# GNPDA2 Glucosamine-6-phosphate isomerase in Chlorocebus sabaeus

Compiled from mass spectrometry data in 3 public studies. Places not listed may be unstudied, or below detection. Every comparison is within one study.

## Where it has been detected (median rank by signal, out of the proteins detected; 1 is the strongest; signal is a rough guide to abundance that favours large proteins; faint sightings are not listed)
- Vero E6 cells (Chlorocebus sabaeus with Severe acute respiratory syndrome coronavirus 2) — #2400 of 5300 (2 studies, 2300 to 2600)
- Vero E6 cells — #2600 of 6100 (1 study)
- COS-7 cells — #5400 of 7900 (1 study)